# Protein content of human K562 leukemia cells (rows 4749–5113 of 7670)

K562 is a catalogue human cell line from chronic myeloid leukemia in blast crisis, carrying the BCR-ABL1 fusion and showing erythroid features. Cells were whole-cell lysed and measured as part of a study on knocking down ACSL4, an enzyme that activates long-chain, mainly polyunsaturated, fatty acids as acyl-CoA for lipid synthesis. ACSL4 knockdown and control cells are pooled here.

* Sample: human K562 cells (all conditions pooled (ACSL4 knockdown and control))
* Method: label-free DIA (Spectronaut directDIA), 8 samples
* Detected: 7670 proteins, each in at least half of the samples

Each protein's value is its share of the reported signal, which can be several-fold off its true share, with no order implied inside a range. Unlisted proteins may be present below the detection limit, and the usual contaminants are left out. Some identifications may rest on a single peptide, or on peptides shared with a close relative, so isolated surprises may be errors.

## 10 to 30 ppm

| symbol | accession |
| --- | --- |
| AKR1B1 | P15121 |
| ALG2 | Q9H553 |
| ALG3 | Q92685 |
| AP4S1 | Q9Y587 |
| BCKDK | O14874 |
| BRD1 | O95696 |
| CASK | O14936 |
| CASP2 | P42575 |
| CHD9 | Q3L8U1 |
| CHDH | Q8NE62 |
| COPS7A | Q9UBW8 |
| DGKA | P23743 |
| DHDDS | Q86SQ9 |
| DNMT3A | Q9Y6K1 |
| FAM210A | Q96ND0 |
| GALNT4 | Q8N4A0 |
| ITM2A | O43736 |
| JPT1 | Q9UK76 |
| LPCAT3 | Q6P1A2 |
| MAN1B1 | Q9UKM7 |
| MARCHF5 | Q9NX47 |
| METTL14 | Q9HCE5 |
| NBEAL2 | Q6ZNJ1 |
| NCBP2AS2 | Q69YL0 |
| NOA1 | Q8NC60 |
| NR2C2 | P49116 |
| PCGF1 | Q9BSM1 |
| PPP1R11 | O60927 |
| PTPMT1 | Q8WUK0 |
| R3HDM1 | Q15032 |
| RAPGEF2 | Q9Y4G8 |
| SDCBP2 | Q9H190 |
| SKA2 | Q8WVK7 |
| SLC35E1 | Q96K37 |
| SOD2 | P04179 |
| STARD3 | Q14849 |
| STK35 | Q8TDR2 |
| TARBP2 | Q15633 |
| TBC1D22A | Q8WUA7 |
| TBC1D22B | Q9NU19 |
| TGFBR1 | P36897 |
| TMEM161A | Q9NX61 |
| TMEM63B | Q5T3F8 |
| TMEM65 | Q6PI78 |
| TOMM40L | Q969M1 |
| TRIM5 | Q9C035 |
| TRUB1 | Q8WWH5 |
| UBN2 | Q6ZU65 |
| VPS13D | Q5THJ4 |
| WDR37 | Q9Y2I8 |
| WDR91 | A4D1P6 |
| ZBTB8OS | Q8IWT0 |
| ZNF668 | Q96K58 |

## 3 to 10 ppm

| gene | protein id |
| --- | --- |
| AAGAB | Q6PD74 |
| ABCB1 | P08183 |
| ACAP2 | Q15057 |
| ACOX3 | O15254 |
| ACSF2 | Q96CM8 |
| ACTR8 | Q9H981 |
| ACYP2 | P14621 |
| ADAM17 | P78536 |
| AHCYL2 | Q96HN2 |
| AK3 | Q9UIJ7 |
| AKAP11 | Q9UKA4 |
| ALG6 | Q9Y672 |
| ANKRD11 | Q6UB99 |
| ANKRD44 | Q8N8A2 |
| APH1A | Q96BI3 |
| APOBR | Q0VD83 |
| ARB2A | Q8WUF8 |
| ARHGEF12 | Q9NZN5 |
| ARHGEF7 | Q14155 |
| ARL14EP | Q8N8R7 |
| ARL5B | Q96KC2 |
| ATAD5 | Q96QE3 |
| ATF1 | P18846 |
| ATP11C | Q8NB49 |
| ATP6V0A2 | Q9Y487 |
| ATPAF2 | Q8N5M1 |
| B4GALT1 | P15291 |
| BAG3 | O95817 |
| BCKDHA | P12694 |
| BECN1 | Q14457 |
| BLOC1S3 | Q6QNY0 |
| BPNT2 | Q9NX62 |
| C1orf159 | Q96HA4 |
| C1orf52 | Q8N6N3 |
| C2orf76 | Q3KRA6 |
| CA1 | P00915 |
| CABIN1 | Q9Y6J0 |
| CANT1 | Q8WVQ1 |
| CARMIL1 | Q5VZK9 |
| CBFA2T3 | O75081 |
| CCDC174 | Q6PII3 |
| CCNT2 | O60583 |
| CCS | O14618 |
| CDCA7 | Q9BWT1 |
| CDK19 | Q9BWU1 |
| CDK5RAP2 | Q96SN8 |
| CDS2 | O95674 |
| CDYL | Q9Y232 |
| CENPP | Q6IPU0 |
| CENPQ | Q7L2Z9 |
| CEP131 | Q9UPN4 |
| CEP192 | Q8TEP8 |
| CEP44 | Q9C0F1 |
| CEP85 | Q6P2H3 |
| CHD2 | O14647 |
| CHST14 | Q8NCH0 |
| CIAO3 | Q9H6Q4 |
| CLASRP | Q8N2M8 |
| CLK1 | P49759 |
| CLN3 | Q13286 |
| CLTB | P09497 |
| COA1 | Q9GZY4 |
| COG1 | Q8WTW3 |
| COMMD10 | Q9Y6G5 |
| COMMD7 | Q86VX2 |
| COX11 | Q9Y6N1 |
| COX5A | P20674 |
| COX6A1 | P12074 |
| CRYBG1 | Q9Y4K1 |
| CYBC1 | Q9BQA9 |
| DAB2 | P98082 |
| DCAF8 | Q5TAQ9 |
| DCTPP1 | Q9H773 |
| DDA1 | Q9BW61 |
| DENND1A | Q8TEH3 |
| DIAPH3 | Q9NSV4 |
| DNAJC13 | O75165 |
| DOCK6 | Q96HP0 |
| DOLPP1 | Q86YN1 |
| DPAGT1 | Q9H3H5 |
| DPCD | Q9BVM2 |
| DRAM2 | Q6UX65 |
| DTWD1 | Q8N5C7 |
| DUS2 | Q9NX74 |
| DVL2 | O14641 |
| EIF4E2 | O60573 |
| ELP5 | Q8TE02 |
| ERGIC2 | Q96RQ1 |
| ERICH1 | Q86X53 |
| ERLEC1 | Q96DZ1 |
| FAM32A | Q9Y421 |
| FAM76B | Q5HYJ3 |
| FBXO4 | Q9UKT5 |
| FBXO42 | Q6P3S6 |
| FCGR2A | P12318 |
| FGD4 | Q96M96 |
| FKRP | Q9H9S5 |
| GAGE13 | Q4V321 |
| GAPDHS | O14556 |
| GCC2 | Q8IWJ2 |
| GDAP1 | Q8TB36 |
| GDPD1 | Q8N9F7 |
| GEMIN6 | Q8WXD5 |
| GFI1B | Q5VTD9 |
| GMEB1 | Q9Y692 |
| GON4L | Q3T8J9 |
| GPN3 | Q9UHW5 |
| GPRIN1 | Q7Z2K8 |
| GRN | P28799 |
| HAUS2 | Q9NVX0 |
| HAUS4 | Q9H6D7 |
| HEPH | Q9BQS7 |
| HIP1R | O75146 |
| HJURP | Q8NCD3 |
| HMCES | Q96FZ2 |
| HNMT | P50135 |
| HOOK3 | Q86VS8 |
| HPCAL1 | P37235 |
| HPS6 | Q86YV9 |
| HS1BP3 | Q53T59 |
| HSP90AA5P | Q58FG0 |
| HVCN1 | Q96D96 |
| ICE2 | Q659A1 |
| IFT74 | Q96LB3 |
| IKZF1 | Q13422 |
| ILRUN | Q9H6K1 |
| INO80C | Q6PI98 |
| INTS6 | Q9UL03 |
| ISG20L2 | Q9H9L3 |
| ITCH | Q96J02 |
| ITPK1 | Q13572 |
| ITPR2 | Q14571 |
| JUP | P14923 |
| KANSL3 | Q9P2N6 |
| KAT2A | Q92830 |
| KBTBD2 | Q8IY47 |
| KIF21A | Q7Z4S6 |
| KIF5A | Q12840 |
| KLF16 | Q9BXK1 |
| LAMB1 | P07942 |
| LDB1 | Q86U70 |
| LRR1 | Q96L50 |
| LRRC8A | Q8IWT6 |
| MACO1 | Q8N5G2 |
| MACROH2A2 | Q9P0M6 |
| MAGEA9 | P43362 |
| MAN1A2 | O60476 |
| MAP2K3 | P46734 |
| MAP3K7 | O43318 |
| MAP4K5 | Q9Y4K4 |
| MAP7 | Q14244 |
| MAU2 | Q9Y6X3 |
| MED25 | Q71SY5 |
| MED26 | O95402 |
| MGAT1 | P26572 |
| Mgu | P10746 |
| MICAL3 | Q7RTP6 |
| MICOS10 | Q5TGZ0 |
| MICU1 | Q9BPX6 |
| MID1 | O15344 |
| MINDY3 | Q9H8M7 |
| MIS18A | Q9NYP9 |
| MMGT1 | Q8N4V1 |
| MRPS18C | Q9Y3D5 |
| MTAP | Q13126 |
| MTERF2 | Q49AM1 |
| MTF2 | Q9Y483 |
| MTMR1 | Q13613 |
| MTMR9 | Q96QG7 |
| MTRES1 | Q9P0P8 |
| MXRA8 | Q9BRK3 |
| MYL6 | P60660 |
| NCKAP1L | P55160 |
| NCOA6 | Q14686 |
| NDUFB1 | O75438 |
| NEPRO | Q6NW34 |
| NF1 | P21359 |
| NFIC | P08651 |
| NFIX | Q14938 |
| NME4 | O00746 |
| NPAT | Q14207 |
| OSBPL2 | Q9H1P3 |
| OSGEPL1 | Q9H4B0 |
| OTUD4 | Q01804 |
| PANX1 | Q96RD7 |
| PAPOLG | Q9BWT3 |
| PARD3 | Q8TEW0 |
| PDLIM4 | P50479 |
| PEF1 | Q9UBV8 |
| PEX5 | P50542 |
| PFKFB3 | Q16875 |
| PHF8 | Q9UPP1 |
| PI4KB | Q9UBF8 |
| PICK1 | Q9NRD5 |
| PIGO | Q8TEQ8 |
| PIK3C2A | O00443 |
| PIP5K1A | Q99755 |
| PKP2 | Q99959 |
| PLA2G4A | P47712 |
| PLCD1 | P51178 |
| PLGRKT | Q9HBL7 |
| PLSCR1 | O15162 |
| PMAIP1 | Q13794 |
| PNPLA2 | Q96AD5 |
| POGLUT2 | Q6UW63 |
| POGLUT3 | Q7Z4H8 |
| POLR3H | Q9Y535 |
| POT1 | Q9NUX5 |
| PPHLN1 | Q8NEY8 |
| PPIC | P45877 |
| PPP1R13L | Q8WUF5 |
| PPP1R21 | Q6ZMI0 |
| PRCC | Q92733 |
| PRDM2 | Q13029 |
| PSRC1 | Q6PGN9 |
| PTPN9 | P43378 |
| PXN | P49023 |
| QSOX2 | Q6ZRP7 |
| R3HCC1 | Q9Y3T6 |
| RAB23 | Q9ULC3 |
| RAB29 | O14966 |
| RABAC1 | Q9UI14 |
| RAP2C | Q9Y3L5 |
| RAPGEF6 | Q8TEU7 |
| RB1CC1 | Q8TDY2 |
| RICTOR | Q6R327 |
| RILP | Q96NA2 |
| RNF10 | Q8N5U6 |
| RNF126 | Q9BV68 |
| RNF169 | Q8NCN4 |
| RPS6KA5 | O75582 |
| RXRA | P19793 |
| SAP30 | O75446 |
| SCARB1 | Q8WTV0 |
| SDHAF3 | Q9NRP4 |
| SEC22A | Q96IW7 |
| SETX | Q7Z333 |
| SFT2D3 | Q587I9 |
| SFXN5 | Q8TD22 |
| SGO2 | Q562F6 |
| SGPL1 | O95470 |
| SHKBP1 | Q8TBC3 |
| SIGMAR1 | Q99720 |
| SIRT1 | Q96EB6 |
| SLC11A2 | P49281 |
| SLC12A9 | Q9BXP2 |
| SLC20A1 | Q8WUM9 |
| SLC30A6 | Q6NXT4 |
| SLC33A1 | O00400 |
| SLC35F6 | Q8N357 |
| SLC7A1 | P30825 |
| SMG9 | Q9H0W8 |
| SMIM1 | B2RUZ4 |
| SNX24 | Q9Y343 |
| SOWAHC | Q53LP3 |
| SP3 | Q02447 |
| SPIN1 | Q9Y657 |
| SPPL2A | Q8TCT8 |
| STK10 | O94804 |
| STX17 | P56962 |
| SUPT20H | Q8NEM7 |
| TADA1 | Q96BN2 |
| TAF12 | Q16514 |
| TAGLN3 | Q9UI15 |
| TAL1 | P17542 |
| TBC1D9B | Q66K14 |
| TDRKH | Q9Y2W6 |
| TEC | P42680 |
| TEFM | Q96QE5 |
| THEM6 | Q8WUY1 |
| TIMMDC1 | Q9NPL8 |
| TMED8 | Q6PL24 |
| TMEM147 | Q9BVK8 |
| TMEM179B | Q7Z7N9 |
| TMEM186 | Q96B77 |
| TMEM201 | Q5SNT2 |
| TMEM230 | Q96A57 |
| TMPPE | Q6ZT21 |
| TMX4 | Q9H1E5 |
| TNFAIP8 | O95379 |
| TOMM7 | Q9P0U1 |
| TRAPPC2/TRAPPC2B | P0DI81 |
| TRAPPC8 | Q9Y2L5 |
| TRIT1 | Q9H3H1 |
| TRPT1 | Q86TN4 |
| TSEN54 | Q7Z6J9 |
| TSPYL1 | Q9H0U9 |
| TSR2 | Q969E8 |
| TTL | Q8NG68 |
| UBAC2 | Q8NBM4 |
| UBE3D | Q7Z6J8 |
| ULK1 | O75385 |
| USP16 | Q9Y5T5 |
| USP20 | Q9Y2K6 |
| USP34 | Q70CQ2 |
| VAMP3 | Q15836 |
| VPS26C | O14972 |
| VPS36 | Q86VN1 |
| WAPL | Q7Z5K2 |
| WASHC3 | Q9Y3C0 |
| WDFY1 | Q8IWB7 |
| WDR81 | Q562E7 |
| ZBTB48 | P10074 |
| ZBTB7A | O95365 |
| ZDHHC5 | Q9C0B5 |
| ZEB2 | O60315 |
| ZGPAT | Q8N5A5 |
| ZHX1 | Q9UKY1 |
| ZNF451 | Q9Y4E5 |
| ZNF579 | Q8NAF0 |
| ZNF768 | Q9H5H4 |
| ZYG11B | Q9C0D3 |